## Homo sapiens PTGES Prostaglandin E synthase

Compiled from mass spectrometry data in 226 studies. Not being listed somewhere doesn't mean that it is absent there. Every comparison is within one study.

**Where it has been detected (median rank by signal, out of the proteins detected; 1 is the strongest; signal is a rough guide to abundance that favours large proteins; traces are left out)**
* amnion: no. 130 of 2100 (1 study)
* NCI-H292 cells: no. 260 of 6000 (1 study)
* CaOV3 cells: no. 290 of 5000 (1 study)
* EGI-1 cells: no. 420 of 5800 (1 study)
* H292 cells: no. 240 of 1700 (1 study)
* cholangiocytes: no. 520 of 7500 (1 study)
* BT12 cells: no. 380 of 2400 (1 study)
* SiHa cells (Homo sapiens with Human papillomavirus type 16): no. 530 of 3900 (1 study)
* HSC-6 cells: no. 550 of 3200 (1 study)
* T47D cells: no. 750 of 5900 (3 studies, 310 to 1500)
* placenta barrier model: no. 820 of 7000 (1 study)
* stratum corneum: no. 610 of 3500 (1 study)
* articular chondrocytes: no. 870 of 7200 (1 study)
* myotubes: no. 720 of 4800 (1 study)
* MCF10A cells: no. 800 of 6000 (8 studies, middle half 300 to 1700)
* granulosa cells: no. 630 of 3400 (3 studies, 130 to 1900)
* U-87 MG cells: no. 870 of 5200 (4 studies, 370 to 2100)
* PSN1 cells: no. 1100 of 8900 (1 study)
* Capan-2 cells: no. 850 of 4900 (1 study)
* RERF-LC-KJ cells: no. 690 of 3300 (1 study)
* skeletal muscle myotubes: no. 730 of 3600 (1 study)
* bone marrow mesenchymal stromal cells: no. 860 of 4800 (2 studies, 140 to 1600)
* HGEK-16 gingival keratinocytes (Homo sapiens with Aggregatibacter aphrophilus): no. 730 of 3300 (1 study)
* HGEK-16 gingival keratinocytes (Homo sapiens with Aggregatibacter actinomycetemcomitans): no. 750 of 3300 (1 study)
* LPS141 cells: no. 1100 of 6600 (1 study)
* ABC-1 cells: no. 800 of 3300 (1 study)
* HGEK-16 gingival keratinocytes (Homo sapiens with Aggregatibacter aphrophilus with Aggregatibacter actinomycetemcomitans): no. 800 of 3300 (1 study)
* SCC61 cells: no. 830 of 3300 (1 study)
* DKFZ-BT66 cells: no. 1200 of 5700 (1 study)
* bone marrow stromal cells: no. 840 of 2800 (2 studies, 710 to 980)
* sperm: no. 1100 of 4000 (5 studies, 290 to 1800)
* fibroblasts: no. 1200 of 4700 (2 studies, 640 to 1700)
* HGEK-16 gingival keratinocytes: no. 960 of 3100 (1 study)
* bronchial epithelial cells: no. 1100 of 3700 (1 study)
* SCC-25 cells: no. 1000 of 3300 (1 study)
* H441 cells: no. 1600 of 7600 (3 studies, 1400 to 1900)
* QH cells: no. 1100 of 3500 (1 study)
* gastric cancer cell lines: no. 1600 of 7500 (1 study)
* A549 cells: no. 1700 of 7200 (15 studies, middle half 1000 to 3100)
* HaCaT cells: no. 1200 of 3900 (5 studies, 140 to 3600)
* A549 cells (Homo sapiens with Influenza A virus): no. 1800 of 8600 (3 studies, 760 to 4100)
* hepatic stellate cells: no. 1600 of 6400 (1 study)
* DU145 cells: no. 1600 of 6200 (2 studies, 500 to 2800)
* GAMG cells: no. 1800 of 7400 (1 study)
* HPAF-II cells: no. 1300 of 3400 (2 studies, 1100 to 1500)
* JSQ-3 cells: no. 1300 of 3300 (1 study)
* choroid plexus organoids: no. 1800 of 6300 (1 study)
* A431 cells: no. 2100 of 7900 (3 studies, 570 to 3500)
* seminal vesicle: no. 1000 of 1800 (1 study)
* bile duct: no. 1600 of 4600 (1 study)
* IGROV1 cells: no. 1700 of 5200 (1 study)
* A549-ACE2 cells (Homo sapiens with Severe acute respiratory syndrome coronavirus 2): no. 1800 of 5700 (1 study)
* A549-ACE2 cells (Homo sapiens with Severe acute respiratory syndrome-related coronavirus): no. 1900 of 5700 (1 study)
* BPH1 cells: no. 990 of 1600 (1 study)
* NCI-H1975 cells: no. 2200 of 7900 (1 study)
* 3D bone model: no. 1500 of 3300 (1 study)
* MDA-MB-231 cells: no. 1900 of 5600 (12 studies, middle half 1300 to 2900)
* lung tumor: no. 2100 of 6800 (2 studies, 2000 to 2200)
* HPAC cells: no. 1700 of 4100 (2 studies, 1200 to 2100)
* A549-ACE2 cells: no. 2000 of 5700 (1 study)
* OECM-1 cells: no. 2200 of 6700 (1 study)
* SK-BR-3 cells: no. 1600 of 3200 (1 study)
* skin tumor: no. 2200 of 6500 (1 study)
* bone marrow mesenchymal stem cells: no. 1800 of 4000 (1 study)
* A549 cells (Homo sapiens with Severe acute respiratory syndrome coronavirus 2): no. 2100 of 5500 (2 studies, 1900 to 2300)
* tear fluid: no. 1400 of 2400 (3 studies, 890 to 1500)
* OE19 cells: no. 1600 of 3200 (1 study)
* skin: no. 2000 of 4700 (5 studies, 530 to 3400)
* MDA-MB-468 cells: no. 2700 of 8800 (2 studies, 2500 to 2900)
* osteoblasts: no. 2500 of 7100 (1 study)
* A549 cells (Homo sapiens with Influenza B virus): no. 2200 of 5300 (1 study)
* DKFZ-BT40 cells: no. 2300 of 5600 (1 study)
* BT40 cells: no. 2100 of 4600 (1 study)
* mesenchymal stem cells: no. 1700 of 3000 (2 studies, 1300 to 2000)
* 22Rv1 cells: no. 2200 of 5000 (2 studies, 1600 to 2800)
* breast cell lines: no. 1500 of 2300 (1 study)
* pericytes: no. 2500 of 6500 (1 study)
* NB4 cells: no. 1900 of 3800 (1 study)
* BT-549 cells: no. 2300 of 5200 (2 studies, 1000 to 3500)
* BeWo b30 cells: no. 2000 of 4000 (1 study)
* LS1034 cells: no. 2900 of 7900 (1 study)
* thoracic aorta: no. 2700 of 6800 (1 study)
* head and neck squamous cell carcinoma tumor: no. 3200 of 9200 (1 study)
* NCI-H2030 cells: no. 2600 of 6200 (1 study)
* synovial fibroblasts: no. 2600 of 6000 (1 study)
* HCT116 cells: no. 2800 of 6600 (8 studies, middle half 2400 to 3600)
* N/TERT-1 keratinocytes: no. 2900 of 6900 (1 study)
* skin organoid epidermis: no. 2900 of 7100 (1 study)
* pericytes (Homo sapiens with Human immunodeficiency virus 1 with Severe acute respiratory syndrome coronavirus 2): no. 2800 of 6500 (1 study)
* skin fibroblasts: no. 2500 of 5000 (4 studies, 610 to 3800)
* urinary bladder: no. 2400 of 4600 (1 study)
* pericytes (Homo sapiens with Severe acute respiratory syndrome coronavirus 2): no. 2900 of 6500 (1 study)
* dermal fibroblasts: no. 2800 of 6200 (4 studies, 2100 to 3900)
* lung: no. 3600 of 9800 (2 studies, 2700 to 4500)
* LM3 cells: no. 2700 of 5300 (1 study)
* lung adenocarcinoma cells: no. 3100 of 7100 (2 studies, 2500 to 3800)
* OE33 cells: no. 2500 of 4600 (2 studies, 2500 to 2600)
* pancreatic cancer cell lines: no. 2200 of 3500 (1 study)
* SQ20B cells: no. 2100 of 3200 (1 study)
* oral squamous cell carcinoma: no. 2600 of 4600 (1 study)
* brown adipocytes: no. 2100 of 3100 (1 study)
* blastocyst: no. 3000 of 5800 (1 study)
* MIA PaCa-2 cells: no. 3200 of 6500 (6 studies, 1800 to 4700)
* H4 neuroglioma cells: no. 2300 of 3500 (1 study)
* MFM223 and MDA-MB-231 cells: no. 3300 of 6900 (1 study)
* PC-3 cells: no. 2800 of 4600 (2 studies, 1400 to 4100)
* trophectoderm-like cells: no. 3900 of 8600 (1 study)
* A549 cells (Homo sapiens with Human adenovirus C serotype 5): no. 3100 of 5600 (1 study)
* SaOS-2 cells: no. 3600 of 7000 (1 study)
* foreskin fibroblasts: no. 3700 of 7200 (1 study)
* N/TERT keratinocytes: no. 3000 of 4700 (1 study)
* liver: no. 3000 of 4600 (1 study)
* neutrophils: no. 3100 of 5000 (1 study)
* cultured adipocytes: no. 3500 of 6000 (1 study)
* BT-20 cells: no. 4100 of 8100 (1 study)
* breast tumor: no. 3100 of 4500 (2 studies, 1500 to 4600)
* A375 cells: no. 3600 of 5800 (3 studies, 1800 to 3600)
* synovial membrane: no. 4000 of 7000 (1 study)
* melanoma: no. 3800 of 6100 (2 studies, 2700 to 4900)
* NCI-H1568 cells: no. 4200 of 7200 (1 study)
* iPSC-derived myoblasts: no. 3800 of 5700 (1 study)
* luminal progenitor cells: no. 4100 of 5800 (1 study)
* MCF7 cells: no. 4900 of 8200 (2 studies, 3900 to 5900)
* cervical squamous cell carcinoma cells: no. 4300 of 6300 (1 study)
* LM2 cells: no. 4700 of 7400 (1 study)
* organotypic epidermis: no. 4600 of 6700 (1 study)
* liver sinusoidal endothelial cells: no. 4700 of 6800 (1 study)
* SW1463 cells: no. 5300 of 8600 (1 study)
* A-498 cells: no. 5100 of 7400 (1 study)
* embryoid bodies: no. 6200 of 9000 (1 study)
* iPSC-derived macrophages: no. 6300 of 9100 (1 study)

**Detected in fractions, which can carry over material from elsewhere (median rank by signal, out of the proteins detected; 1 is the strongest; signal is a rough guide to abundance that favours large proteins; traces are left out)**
* MDA-MB-231 cells, mitochondria: no. 41 of 2100 (1 study)
* T47D cells, mitochondria: no. 84 of 2100 (1 study)
* PNT2 cells, membranes: no. 140 of 3000 (1 study)
* ARPE-19 cells, late endosomes: no. 150 of 2400 (1 study)
* MCF-12F cells, mitochondria: no. 140 of 2100 (1 study)
* HT-1197 cells, amyloid fraction: no. 200 of 1500 (1 study)
* foreskin fibroblasts, nucleus: no. 470 of 4500 (1 study)
* foreskin fibroblasts, cytoplasm: no. 640 of 5900 (1 study)
* PANC-1 cells, cell surface: no. 330 of 1400 (1 study)
* ARPE-19 cells, early endosomes: no. 480 of 2600 (1 study)
* SK-BR-3 cells, membranes: no. 570 of 2500 (1 study)
* MDA-MB-231 cells, membranes: no. 890 of 4300 (1 study)
* DOK cells, migrasomes: no. 660 of 2300 (1 study)
* A549 cells, early endosomes (Homo sapiens with Influenza A virus): no. 1500 of 7400 (1 study)
* A549 cells, late endosomes (Homo sapiens with Influenza A virus): no. 1500 of 7200 (1 study)
* cerebral cortex, microvessels: no. 1400 of 6100 (1 study)

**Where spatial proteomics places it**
* endoplasmic reticulum: CFBE41o- cells, A549 cells
* nucleus (UniProt gives membrane and cytoplasm): SGBS preadipocytes

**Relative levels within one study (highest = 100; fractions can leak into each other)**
* upper aerodigestive tract cancer cell lines 100, thyroid cancer cells 81, esophagus cancer cell lines 64, breast cancer cell lines 48, down to haematopoietic and lymphoid cancer cell lines 9
* HCC1954 cells 100, HCC1937 cells 53, HCC70 cells 38, BT-549 cells 29, down to MCF7 cells 16
* SUM149PT cells 100, BT-20 cells 39, T47D cells 33, HCC38 cells 27, down to MCF7 cells 15
* MDA-MB-468 cells 100, HCC1937 cells 99, MDA-MB-231 cells 57, HCC1599 cells 28, down to HCC2157 cells 21
* SCC61 cells 100, JSQ-3 cells 30, SQ20B cells 12
* hepatic stellate cells 100, liver sinusoidal endothelial cells 7, Kupffer cells 2
* foreskin fibroblasts 100, induced pluripotent stem cells 13, embryoid bodies 9
* foreskin fibroblasts 100, embryoid bodies 42, embryonic stem cells 35
* A375 cells 100, RPMI-7951 cells 13, G-361 cells 2, SH-4 cells 1
* PNT2 cells membranes 100, SK-BR-3 cells membranes 37, Caco-2 cells membranes 5
* CAL-33 cells 100, Jurkat cells 54, SK-N-AS cells 6, HEK293T cells 3
* SNU-182 cells 100, PLC/PRF/5 cells 7, HLE cells 2, PH5CH hepatocytes 2
* NCI-H1975 cells 100, NCI-H2030 cells 63, LPS141 cells 48, A431 cells 46, down to BLM cells 14
* MIA PaCa-2 cells 100, HPAC cells 88, Panc 10.05 cells 12, SW1990 cells 11, down to AsPC-1 cells 9
* SNU-182 cells 100, PLC/PRF/5 cells 7, HLE cells 2, PH5CH cells 2, down to PH5CM-LTb1 cells 2
* CaOV3 cells 100, IGROV1 cells 18
* MCF10A cells 100, BT-549 cells 24, MDA-MB-231 cells 16

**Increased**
* CR-1-31-B (10 nM, 36 h) vs DMSO, in human A375 melanoma cells: 1.7x (n=4)
* bleomycin (60 ug/mL, 72 h) vs DMSO control, in human A549 lung adenocarcinoma cells: 1.5x (n=5)
* cisplatin vs dimethylformamide vehicle, in human A549 lung carcinoma cells: 1.9x (n=5)
* CHIR99021 vs untreated, in concentrated conditioned medium of human bone marrow-derived multipotent stromal cells cultured in serum-free medium: 2.2x (n=4)
* Torin plus ATR inhibitor vs Torin alone, in cultured human cells (FamB set): 1.9x (n=4)
* FBL knockdown vs scrambled control, 96 h, in cultured human cells: 1.7x (n=3)
* STM METTL3 inhibitor vs DMSO, in cultured human cells: 2.4x (n=4)
* conversion into adipocyte-like cells vs non-converted fibroblasts, in normal human dermal fibroblasts cultured in vitro: 6.9x (n=6)
* embryoid body differentiation vs undifferentiated stem cells, in embryoid bodies differentiated from human HS980 embryonic stem cells vs human HS980 embryonic stem cells: 2.8x (n=3)
* Q-VD-OPh vs DMSO vehicle, in normal human epidermal keratinocytes cultured from neonatal foreskin: quantified only in Q-VD-OPh (n=3)
* TGFB1 (10 ng/mL, 48 h) vs untreated, in human HCCLM3 hepatocellular carcinoma cells: 2.7x (n=3)
* day 17 of differentiation vs day 0, in human induced pluripotent stem cells differentiated into keratinocytes in culture: 9.9x (n=5)
* LPS (24 h) vs unstimulated, in human iPSC-derived macrophages (KOLF2 line) differentiated in culture: 4.9x (n=3)
* erdafitinib-resistant vs parental, in human JMSU1 bladder cancer cells: 2.8x (n=3)
* CD44 siRNA knockdown vs control, in human MDA-MB-231 breast cancer cells: 1.6x (n=3)
* palbociclib (7 days) vs DMSO, in serum-containing medium, in human MDA-MB-231 breast cancer cells: 4.3x (n=2)
* palbociclib (7 days) vs DMSO, serum-free medium for the last 24 h, in human MDA-MB-231 breast cancer cells: 2.5x (n=3)
* FBL siRNA vs control siRNA (72 h), in human MDA-MB-231 breast cancer cells: 1.8x (n=5)
* M1 polarization (LPS + IFN-gamma) vs M2 polarization (IL-4 + IL-13), in in vitro polarized macrophages derived from blood monocytes of healthy donors: quantified only in M1 macrophages (n=3)
* radioresistant OE33R vs parental radiosensitive OE33P, in human OE33 oesophageal adenocarcinoma cells: 3.2x (n=4)
* sotorasib plus JWJ-01-306 vs sotorasib alone (5 days), in human pancreatic ductal adenocarcinoma cells: 1.9x (n=3)
* 500 nM brequinar (7 days) vs DMSO, in human PaTu-8902 pancreatic cancer cells: 6.5x (n=3)
* 5 uM brequinar (7 days) vs DMSO, in human PaTu-8902 pancreatic cancer cells: 15x (n=3)
* 10 µM TBBPA vs DMSO (8 days), in in vitro differentiated human SGBS adipocytes: 1.8x (n=4)
* 10 µM TCBPA vs DMSO (8 days), in in vitro differentiated human SGBS adipocytes: 1.6x (n=4)
* lapatinib plus human serum vs lapatinib alone, in human SK-BR-3 breast cancer cells: 1.5x (n=2)
* GPX1 shRNA knockdown vs non-targeting control shRNA, in human T-5H-FC#1 myxoid liposarcoma model cells transduced with lentiviral shRNA, grown as adherent monolayer cultures: 2.4x (n=3)

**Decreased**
* 22Rv1 prostate cancer cells vs benign RWPE-1 cells, both in MEM, in human 22Rv1 prostate cancer cells vs human RWPE-1 benign prostate epithelial cells: quantified only in RWPE-1 MEM (n=3)
* BT-549 triple-negative breast cancer cells vs non-tumorigenic MCF-10A cells, in human BT-549 breast cancer cells vs human MCF-10A breast epithelial cells: 4.2x (n=9)
* development group (neonates and infants) vs children and adults, in brain microvessels isolated from post-mortem human cortex: 2.2x (n=10)
* embryoid bodies vs iPSCs, in embryoid bodies differentiated from human hi12 iPSCs vs human hi12 induced pluripotent stem cells: 1.4x (n=3)
* NCGC-6782 (1 µM, 24 h) vs DMSO, in human HT-1080 cells: 11x (n=4)
* iPSC 201B7 vs parental dermal fibroblasts, in human induced pluripotent stem cells 201B7 vs human dermal fibroblasts HDF1388 in culture: 8.1x (n=3)
* passage 0 vs day 17 of differentiation, in human induced pluripotent stem cells differentiated into keratinocytes in culture: 2.1x (n=5)
* LNCaP prostate cancer cells vs benign RWPE-1 cells, both in MEM, in human LNCaP prostate cancer cells vs human RWPE-1 benign prostate epithelial cells: quantified only in RWPE-1 MEM (n=3)
* large cell neuroendocrine carcinoma vs adenocarcinoma, in early-stage non-small cell lung cancer tumours: 1.7x (n=10)
* TGF-β1 (10 days) vs untreated, in human MCF10A cells: 2.3x (n=2)
* MDA-MB-231 triple-negative breast cancer cells vs non-tumorigenic MCF-10A cells, in human MDA-MB-231 breast cancer cells vs human MCF-10A breast epithelial cells: 6.2x (n=9)
* IGF1 supplementation vs none, day 5 of differentiation, in primary human myotubes differentiated in culture from skeletal muscle myoblasts in serum-free medium: 1.5x (n=4)
* IGF1 supplementation vs none, day 7 of differentiation, in primary human myotubes differentiated in culture from skeletal muscle myoblasts in serum-free medium: 1.5x (n=4)
* IGF1 supplementation vs none, day 8 of differentiation, in primary human myotubes differentiated in culture from skeletal muscle myoblasts in serum-free medium: 1.6x (n=4)
* IGF1 supplementation vs none, day 9 of differentiation, in primary human myotubes differentiated in culture from skeletal muscle myoblasts in serum-free medium: 1.9x (n=4); this study has 3 more such comparisons
* sotorasib (3 days) vs DMSO, in human pancreatic ductal adenocarcinoma cells: 2x (n=3)
* sotorasib (5 days) vs DMSO, in human pancreatic ductal adenocarcinoma cells: 2.5x (n=3)
* PC3 prostate cancer cells vs benign RWPE-1 cells, both in MEM, in human PC3 prostate cancer cells vs human RWPE-1 benign prostate epithelial cells: 77x (n=3)
* KSFM vs MEM culture medium in RWPE-1 cells, in human RWPE-1 benign prostate epithelial cells: 2.1x (n=3)
* reconditioning with whole blood vs decellularized, in tissue-engineered human veins: 2.8x (n=15)

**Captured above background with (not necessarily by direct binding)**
* calnexin-HA pull-down vs untagged-cell pull-down, mock-infected, in anti-HA pull-downs of ER-enriched post-mitochondrial fractions from human A549 cells: 6.4x (n=6)
* 45S rRNA FISH+ labeling vs control, in streptavidin pull-downs of biotinylated proteins from fixed human cultured cells: quantified only in 45S rRNA FISH+ (n=3)
* endocytosed biotinylated capture vs control capture, normoxia, in streptavidin pull-downs from human U87MG glioma cells: 4.8x (n=3)
* endocytosed biotinylated capture vs control capture, hypoxia, in streptavidin pull-downs from human U87MG glioma cells: quantified only in Endocytosed hypoxia (n=3)

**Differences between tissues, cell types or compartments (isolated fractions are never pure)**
* isolated cerebral vessels vs bulk cortical tissue, in cortical brain tissue of healthy adult humans: quantified only in Isolated vessels (n=4)
* fibroblasts vs iPSCs, in Homo sapiens: 7.6x higher (n=3)
* foreskin fibroblasts vs H9 embryonic stem cells, in Homo sapiens: 2.9x higher (n=3)
* nuclear vs cytoplasmic fraction, mock-infected, in Homo sapiens foreskin fibroblasts: 1.9x higher (n=3)
* hepatic stellate cells vs hepatocytes, in Homo sapiens: quantified only in Stellate cells (n=3)
* KURAMOCHI vs CAOV3 cells, in Homo sapiens: quantified only in CAOV3 (n=6)
* PC3 vs 22RV1 cells, both vehicle controls in full medium, in Homo sapiens: 4.7x lower (n=2)
* SCC-25 cells vs HSC-6 cells, in Homo sapiens: 1.8x lower (n=3)
* fibroblast-like synoviocytes vs mesenchymal stromal cells, in Homo sapiens: 3.1x lower (n=5)